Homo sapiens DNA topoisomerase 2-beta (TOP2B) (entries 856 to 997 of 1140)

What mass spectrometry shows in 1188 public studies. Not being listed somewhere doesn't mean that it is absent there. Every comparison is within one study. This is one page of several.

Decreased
• interferon gamma (600 ng/ml, 48 h) vs DMSO vehicle control, in colorectal cancer patient-derived organoid cells expanded in culture: 1.4x (n=3)
• FBL knockdown vs scrambled control, 96 h, in cultured human cells: 1.3x (n=3)
• STM METTL3 inhibitor vs DMSO, in cultured human cells: 1.4x (n=4)
• conversion into adipocyte-like cells vs non-converted fibroblasts, in normal human dermal fibroblasts cultured in vitro: 9.5x (n=6)
• 3D bioreactor vs 2D plate culture, exomeres, in conditioned medium of human DiFi colorectal cancer cells: quantified only in Exomere 2D (n=3)
• DAP5 shRNA knockdown vs non-targeting shRNA, in human H9 embryonic stem cells grown on Matrigel after passage on mouse feeder fibroblasts: 1.9x (n=4)
• orthochromatic stage vs polychromatophilic stage, in FACS-sorted erythroid cells from in vitro differentiation of human CD34+ hematopoietic stem and progenitor cells: 2x (n=4)
• USP18 knockout vs wild type, both treated with IFN, in human HAP1 cells: 1.8x (n=3)
• IFNα2a vs untreated, in USP18 knockout, in human HAP1 cells: 1.8x (n=3)
• BRG1 knockout after 8 months vs early time point, in human HCT116 colorectal cancer cells: 1.4x (n=2)
• Httex1 72Q vs Httex1 16Q, in urea-soluble insoluble fraction of human HEK293 cells transfected with huntingtin exon 1 constructs: 1.8x (n=3)
• cysteine-free medium vs complete medium (24 h), in human HEK293T cells: 2.1x (n=4)
• MG132 vs DMSO in cysteine-free medium, in human HEK293T cells: 2.2x (n=4)
• LYSET knockout vs wild type, in lysosomes purified from human HEK293T cells: 1.7x (n=3)
• testosterone, follistatin and myokine cocktail combined vs untreated, in human embryonic stem cell-derived skeletal muscle myotubes (GENEA016 line) differentiated in culture: 1.6x (n=3)
• PHD2 and GSTP1 double knockout vs control, in human HT29 colorectal cancer cells: 1.6x (n=3)
• ionizing radiation-induced senescence vs proliferating cells, in human hTERT RPE-1 retinal pigment epithelial cells: 1.9x (n=4)
• poliovirus (3 h) vs mock, in polysomes isolated from human Huh7 cells: 7.6x (n=3)
• poliovirus (4 h) vs mock, in polysomes isolated from human Huh7 cells: 2.8x (n=3)
• Inflachromene (5 days) vs untreated, in proliferative early-passage human IMR90 lung fibroblasts: 2x (n=3)
• day 1 vs day 0 of neuronal differentiation, in H9 human embryonic stem cells differentiating into induced neurons by NGN2 induction: 1.6x (n=2)
• day 2 vs day 0 of neuronal differentiation, in H9 human embryonic stem cells differentiating into induced neurons by NGN2 induction: 2.6x (n=2)
• day 4 vs day 0 of neuronal differentiation, in H9 human embryonic stem cells differentiating into induced neurons by NGN2 induction: 3.5x (n=2)
• day 6 vs day 0 of neuronal differentiation, in H9 human embryonic stem cells differentiating into induced neurons by NGN2 induction: 3.5x (n=2); this study has 3 more such comparisons
• iPSC-derived endothelial cells (day 21) vs undifferentiated iPSCs, in human iPSC-derived endothelial cells vs human induced pluripotent stem cells: 3.5x (n=3)
• day 13 of differentiation vs day 0 iPSCs, in human Ff-I01 iPSCs differentiated into hepatocyte-like cells in 2D culture: 1.5x (n=3)
• day 17 of differentiation vs day 0 iPSCs, in human Ff-I01 iPSCs differentiated into hepatocyte-like cells in 2D culture: 3.2x (n=2)
• day 21 of differentiation vs day 0 iPSCs, in human Ff-I01 iPSCs differentiated into hepatocyte-like cells in 2D culture: 3.9x (n=3)
• apical-out suspension culture vs Matrigel culture, both in differentiation medium for 6 days, in human jejunal enteroids derived from adult stem cells: 1.9x (n=4)
• chronic BRAF-inhibitor resistant vs parental, both DMSO-treated, in human K029A melanoma cells: 1.5x (n=3)
• MYLIP knockdown vs non-targeting control, in lysosomes isolated by Lyso-IP from human K562 CRISPRi cells (total lysosomal extract): 1.8x (n=3)
• ATP6V1E1 knockdown vs non-targeting control, in lysosomes isolated by Lyso-IP from human K562 CRISPRi cells (total lysosomal extract): 4.2x (n=3)
• LNCaP prostate cancer cells vs benign RWPE-1 cells, both in MEM, in human LNCaP prostate cancer cells vs human RWPE-1 benign prostate epithelial cells: 1.7x (n=3)
• M1 macrophages vs monocytes, in monocyte-derived myeloid cells from healthy human blood donors vs monocytes from healthy human blood donors: 2.1x (n=3)
• M2 macrophages vs monocytes, in monocyte-derived myeloid cells from healthy human blood donors vs monocytes from healthy human blood donors: 2.5x (n=3)
• FGF2 (24 h) vs control, in human MCF-7 breast cancer cells: 1.5x (n=3)
• co-culture with neural progenitor cells vs spheroids alone, in human MCF-7 breast cancer cells FACS-sorted from 3D spheroids: 1.4x (n=4)
• 3T3-L1A-derived extracellular vesicles (2 µg/ml, 48 h) vs untreated, in human MCF-7 breast cancer cells: 1.9x (n=9)
• palbociclib (7 days) vs DMSO, in serum-containing medium, in human MDA-MB-231 breast cancer cells: 1.5x (n=2)
• palbociclib (7 days) vs DMSO, serum-free medium for the last 24 h, in human MDA-MB-231 breast cancer cells: 1.7x (n=3)
• IGF1 supplementation vs none, day 8 of differentiation, in primary human myotubes differentiated in culture from skeletal muscle myoblasts in serum-free medium: 1.6x (n=4)
• BCL2 inhibitor (72 h) vs DMSO, in human high-grade serous ovarian cancer cells: 1.9x (n=3)
• MEK inhibitor (72 h) vs DMSO, in human high-grade serous ovarian cancer cells: 1.6x (n=3)
• RMC-7977 (168 h) vs DMSO, in human PANC-1 pancreatic cancer cells: 1.6x (n=3)
• day 59 duct-like organoids vs day 13 pancreatic progenitors, in pancreatic cells differentiated in vitro from human embryonic stem cell line HUES8: 1.8x (n=3)
• JNJ-64619178 plus indisulam (96 h) vs DMSO, in human PSN1 pancreatic cancer cells: 1.6x (n=8)
• palbociclib 6 days vs 2 days, in human RPE1 cells arrested in G1 with palbociclib: 1.4x (n=3)
• 10 µM TBBPA vs DMSO (4 days), in in vitro differentiated human SGBS adipocytes: 1.6x (n=4)
• MZ1-resistant vs parental, in human SUM159 breast cancer cells: 1.8x (n=4)
• PMA-differentiated M0 macrophages vs undifferentiated THP-1 monocytes, in PMA-differentiated human THP-1 macrophages vs human THP-1 cells: 1.8x (n=3)
• aging vs control, in human WI-38 fibroblast cells: 2.4x

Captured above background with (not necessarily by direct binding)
• ARNTL pull-down vs IgG, enzalutamide-resistant 42D cells, in RIME pull-downs from human 42D enzalutamide-resistant prostate cancer cells: 2.5x (n=4)
• TCL1A antibody pull-down vs IgG isotype control, in immunoprecipitates from human chronic lymphocytic leukemia cells vs immunoprecipitates from human B-cell lysates: quantified only in CLL TCL1A IP (n=3)
• mutant GFP-ELOF1 pull-down vs GFP alone, after UV, in GFP pull-downs from chromatin-enriched fractions of human cells: quantified only in ELOF1 mutant UV (n=4)
• wild-type (0 h) CK1α pull-down vs CK1α knockout, in anti-CK1α immunoprecipitates from human cultured cells: 2x (n=4)
• wild-type (2 h) CK1α pull-down vs CK1α knockout, in anti-CK1α immunoprecipitates from human cultured cells: 2.1x (n=4)
• BirA*-ARGLU1 pull-down vs BirA* alone, both vehicle-treated, in BioID streptavidin pull-downs of BirA*-ARGLU1 from human Flp-In T-REx 293 cells vs streptavidin pull-downs of BirA* control from human Flp-In T-REx 293 cells: 84x (n=2)
• BirA-ADAR1 p110 vs BirA-GFP, untreated, in BioID proximity-labeling pull-downs from human Flp-In T-REx 293 cells: quantified only in p110 untreated (n=3)
• BirA-ADAR1 p110 vs BirA-GFP, both interferon alpha 2a treated, in BioID proximity-labeling pull-downs from human Flp-In T-REx 293 cells: quantified only in p110 IFN (n=3)
• BirA-ADAR1 p110 EAA mutant vs BirA-GFP, both interferon alpha 2a treated, in BioID proximity-labeling pull-downs from human Flp-In T-REx 293 cells: quantified only in p110 EAA IFN (n=3)
• UTP4-GFP pull-down vs control, in anti-GFP pull-downs from human HCT116 cells: 3.9x (n=3)
• TSR1-GFP pull-down vs untagged control, in anti-GFP pull-downs from human HCT116 cells: 3.9x (n=3)
• APEX2-ULK1 vs APEX2 alone, both with non-targeting siRNA, in APEX2 proximity-labelling streptavidin pull-downs from human HEK293 Flp-In T-REx cells: 4.7x (n=3)
• APEX2-ULK1 vs APEX2 alone, both with FIP200 siRNA, in APEX2 proximity-labelling streptavidin pull-downs from human HEK293 Flp-In T-REx cells: 4.6x (n=3)
• BmTyr with Cu labeling vs untransfected, in human HEK293T cells, nucleus proximity-labeling samples: quantified only in BmTyr Cu (n=3)
• N-terminal BirA-PAX3-FOXO1 proximity labelling vs BirA alone, in streptavidin pull-downs of biotinylated proteins from human HEK293T cells: 14x (n=4)
• C-terminal BirA-PAX3-FOXO1 proximity labelling vs BirA alone, in streptavidin pull-downs of biotinylated proteins from human HEK293T cells: 14x (n=4)
• ZBTB11-GFP pull-down vs GFP alone, in anti-GFP chromatin pull-downs from human HEK293T cells with doxycycline-induced GFP-tagged protein: quantified only in ZBTB11-GFP (n=2)
• ZBTB7A-GFP pull-down vs GFP alone, in anti-GFP chromatin pull-downs from human HEK293T cells with doxycycline-induced GFP-tagged protein: quantified only in ZBTB7A-GFP (n=2)
• TurboID-FOXQ1 pull-down vs TurboID alone, in streptavidin pull-downs from human HEK293T cells expressing TurboID, treated with biotin: 6.5x (n=4)
• TurboID-FOXD1 pull-down vs TurboID alone, in streptavidin pull-downs from human 293T cells expressing TurboID: 7.5x (n=3)
• 3xFLAG-DIDO3 pull-down vs empty vector, in anti-FLAG pull-downs from human HEK293T cells transiently transfected with 3xFLAG constructs: quantified only in DIDO3 (n=3)
• MAFG miniTurbo pull-down (DMSO) vs NLS-miniTurbo control, in streptavidin pull-downs of biotinylated proteins from human HEK293T cells expressing miniTurbo fusions: 22x (n=2)
• MCP-HSF1-VIRF2 pull-down vs unfused MCP pull-down, in anti-FLAG pull-downs from human HEK293T cells expressing dCas9 and a CXCR4-targeting gRNA: quantified only in HSF1-VIRF2 (n=4)
• MCP-VIRF2-HSF1 pull-down vs unfused MCP pull-down, in anti-FLAG pull-downs from human HEK293T cells expressing dCas9 and a CXCR4-targeting gRNA: quantified only in VIRF2-HSF1 (n=4)
• MCP-MLLx3-HSF1 pull-down vs unfused MCP pull-down, in anti-FLAG pull-downs from human HEK293T cells expressing dCas9 and a CXCR4-targeting gRNA: quantified only in MLLx3-HSF1 (n=4)
• MCP-HSF1-BEL1 pull-down vs unfused MCP pull-down, in anti-FLAG pull-downs from human HEK293T cells expressing dCas9 and a CXCR4-targeting gRNA: quantified only in HSF1-BEL1 (n=4); this study has 4 more such comparisons
• anti-AAK1 IP from wild-type vs AAK1 knockout cells, in anti-AAK1 immunoprecipitates from human hTERT RPE1 cells: 11x (n=4)
• anti-MPO pull-down after 1 ug/ml MPO for 8 h vs anti-MPO pull-down from untreated cells, in anti-MPO immunoprecipitates from nuclei of human umbilical vein endothelial cells (HUVEC): quantified only in MPO 8 h (n=3)
• ARNTL pull-down vs IgG, cells in FBS, in RIME pull-downs from human LNCaP prostate cancer cells: 2.4x (n=4)
• ARNTL pull-down vs IgG, cells treated with enzalutamide for 48 h, in RIME pull-downs from human LNCaP prostate cancer cells: 3x (n=4)
• ERα BAR vs no-primary-antibody control, in BAR pull-downs from human MCF7 cells: 4.5x (n=3)
• TRIM24 pull-down vs IgG, in RIME pull-downs from human MCF-7 cells: 3.2x (n=4)
• anti-ER pull-down vs rabbit IgG, both DMSO-treated, in RIME pull-downs from human MCF7 cells: 3.5x (n=4)
• anti-ER pull-down vs rabbit IgG, both Nutlin-treated, in RIME pull-downs from human MCF7 cells: 3.1x (n=4)
• His6-Max pull-down vs His6-GFP control pull-down, in His6-tagged bait pull-downs on m-IMAC columns from human MCF-7 cell lysate: 3.2x (n=3, technical repeats)
• IRF9-TurboID vs TurboID-GFP, both with IFN-α2 for 20 min, in streptavidin pull-downs of biotinylated proteins from human MRC-5/hTERT lung fibroblasts expressing TurboID fusions: 5.2x (n=3)
• IRF9-TurboID vs TurboID-GFP, both with IFN-α2 for 120 min, in streptavidin pull-downs of biotinylated proteins from human MRC-5/hTERT lung fibroblasts expressing TurboID fusions: 4x (n=3)
• CHD1 pull-down vs IgG control, in anti-CHD1 RIME pull-downs of cross-linked chromatin from human prostate cancer cells vs anti-IgG RIME pull-downs of cross-linked chromatin from human prostate cancer cells: quantified only in CHD1 IP (n=2)
• UVC-irradiated EdU-labelled vs non-irradiated EdU-labelled, in anti-EdU/streptavidin pull-downs of repaired chromatin from hTert-immortalised human skin fibroblasts: 3.7x (n=3)
• UVC-irradiated EdU-labelled vs UVC-irradiated unlabelled, in anti-EdU/streptavidin pull-downs of repaired chromatin from hTert-immortalised human skin fibroblasts: 3.4x (n=3)
• CDK11 pull-down vs rabbit IgG, DMSO-treated cells, in pull-downs from nuclear and chromatin lysates of human THP-1 cells: 16x (n=3)
• CDK11 pull-down vs rabbit IgG, OTS964-treated cells, in pull-downs from nuclear and chromatin lysates of human THP-1 cells: 37x (n=3)
• YFP-PML pull-down vs wild-type control pull-down, both treated with 1 uM arsenic for 2 h, in anti-GFP nanobody pull-downs from nuclear extracts of human U2OS cells: 2.7x (n=4)
• TurboID-RPA2 with blue light vs TurboID-mCherry-Cry2 with blue light, in streptavidin pull-downs of biotinylated proteins from human U-2 OS cells expressing TurboID-RPA2-mCherry-Cry2 vs streptavidin pull-downs of biotinylated proteins from human U-2 OS cells expressing TurboID-mCherry-Cry2: 4.4x (n=6, technical repeats)
• TurboID-RPA2 dark vs TurboID-mCherry-Cry2 control, in streptavidin pull-downs of biotinylated proteins from human U-2 OS cells expressing TurboID-RPA2-mCherry-Cry2 vs streptavidin pull-downs of biotinylated proteins from human U-2 OS cells expressing TurboID-mCherry-Cry2: 5.2x (n=6, technical repeats)
• GFP-TPX2 pull-down vs GFP alone, in anti-GFP pull-downs from human U2OS cells: quantified only in GFP-TPX2 (n=3)
• anti-SUMO2/3 IP vs control IgG IP, in wild-type cells, in immunoprecipitates from human U2OS cells: 29x (n=3)
• anti-SUMO2/3 IP vs control IgG IP, in SENP3 knockout cells, in immunoprecipitates from human U2OS cells: 32x (n=3)
• APEX2-ULK1 wild type vs APEX2 alone, both tethered to mitochondria, in APEX2 proximity-labelling streptavidin pull-downs from human U2OS Flp-In T-REx cells expressing mitochondria-anchored FRB-FIS1: 4.3x (n=3)
• EVI1 pull-down vs IgG control, in anti-EVI1 RIME pull-downs from human UCSD/AML1 cells: quantified only in EVI1 pull-down (n=2)
• AR pull-down vs normal rabbit serum control pull-down, both with DHT for 2 h, in RIME chromatin pull-downs from human VCaP cells: 5.6x (n=3)

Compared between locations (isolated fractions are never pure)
• embryonal carcinoma cells vs foreskin fibroblasts, in Homo sapiens: 1.9x higher (n=3)
• late vs early endosomes, infected without amphotericin B, in Homo sapiens A549 cells: 2.1x higher (n=3)
• primary adipocytes vs stromal vascular fraction, in Homo sapiens: 2.6x lower (n=7)
• blood outgrowth endothelial cells vs umbilical vein endothelial cells, both untreated, in Homo sapiens: 1.7x lower (n=3)
• nucleus vs cytosol, resting cells, in Homo sapiens CD4+ T cells: 12x higher (n=3)
• isolated cerebral vessels vs bulk cortical tissue, in cortical brain tissue of healthy adult humans: 1.9x higher (n=4)
• nucleus vs cytoplasm in mock-infected cells, in Homo sapiens cultured cells: 180x higher (n=4)
• supermeres vs extracellular vesicle pellet, 2D culture, in conditioned medium of human DiFi colorectal cancer cells: quantified only in EV pellet 2D (n=3)
• non-vesicular fraction vs small EVs, in conditioned medium of human DiFi colorectal cancer cells grown in a 3D hollow-fiber bioreactor: quantified only in Non-vesicular (n=4)
• embryonic stem cells vs foreskin fibroblasts, in Homo sapiens: 2.3x higher (n=3)
• foreskin fibroblasts vs H9 embryonic stem cells, in Homo sapiens: 1.7x lower (n=3)
• foreskin fibroblasts vs HS980 embryonic stem cells, in Homo sapiens: 1.8x lower (n=3)
• nuclear vs cytoplasmic fraction, mock-infected, in Homo sapiens foreskin fibroblasts: quantified only in Nucleus mock (n=3)
• nuclear fraction vs cytoplasmic fraction, in Homo sapiens HEK293F cells: 22x higher (n=4)
• microsomes vs cell lysate, in human HEK293T cells expressing cleavable epitope-tagged SEC61b: 1.7x lower (n=3)
• hepatic stellate cells vs hepatocytes, in Homo sapiens: 2.5x higher (n=3)
• HepG2 cells vs PH5CH hepatocytes, in Homo sapiens: 2x higher (n=3)
• HT-29 cells vs iPSCs, in Homo sapiens: 2.1x lower (n=3)
• HUVECs vs iPSCs, in Homo sapiens: 4.2x lower (n=3)
• neurites vs somata, wild-type ZNF804A, in Homo sapiens iPSC-derived cortical neurons: 3.4x lower (n=5)
• KURAMOCHI vs CAOV3 cells, in Homo sapiens: 2.4x higher (n=6)
• CD44-negative GLAST-negative oligodendrocyte-like cells vs CD44-positive GLAST-positive astrocyte-like cells, in sorted cells of the IDH1-mutant astrocytoma-derived line LGG275 after growth factor withdrawal: 1.5x higher (n=3)
• liver sinusoidal endothelial cells vs hepatocytes, in Homo sapiens: 2.2x higher (n=3)
• low-density vs normal-density neutrophils, both from G-CSF-treated donors, in Homo sapiens: 2.8x higher (n=6)
• MoVes vs small EVs, in extracellular vesicles from human MDA-MB-231 breast cancer cells: 3.7x lower (n=3)
• nucleus vs whole cell input, in human neural stem cells: 19x higher (n=4)
• nucleus vs cytosol, in human neural stem cells: 18x higher (n=4)
• hSYN1::dTomato+ neurons vs SOX2::EGFP+ progenitors at day 40, in Homo sapiens: 1.5x higher (n=3)
• hSYN1::dTomato+ neurons vs SOX2::EGFP+ progenitors at day 60, in Homo sapiens: 1.4x higher (n=3)
• hSYN1::dTomato+ neurons vs SOX2::EGFP+ progenitors at day 90, in Homo sapiens: 1.3x higher (n=3)
• hSYN1::dTomato+ neurons vs SOX2::EGFP+ progenitors at day 120, in Homo sapiens: 1.3x higher (n=3)
• stroma vs tumor epithelium, in Homo sapiens: 2.7x lower (n=15)
• RS4;11 B-ALL cells vs EBV B lymphoblastoid cells, in Homo sapiens cell surface: 13x higher (n=3)
• SCC-25 cells vs HSC-6 cells, in Homo sapiens: 2.1x lower (n=3)
• small extracellular vesicles vs cell lysate, in human SW480 colorectal cancer cells: quantified only in SW480 lysate (n=3)
• small membrane-bound remnants vs cell lysate, in human SW480 colorectal cancer cells: quantified only in SW480 lysate (n=3)
• small membrane-bound remnants vs cell lysate, in human SW620 colorectal cancer cells: quantified only in SW620 lysate (n=3)
• whole adipose tissue vs stromal vascular fraction, in Homo sapiens: 2.3x lower (n=7)

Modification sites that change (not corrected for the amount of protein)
• K1327 acetylation (Q02880): MS-275 (3 µM, 24 h) vs untreated, in human HAP1 cells: 1.7x higher (n=3)
• K1486 acetylation (Q02880): HDAC3 knockout with catalytically inactive HDAC3 vs wild type, in human HAP1 cells: 1.4x higher (n=3)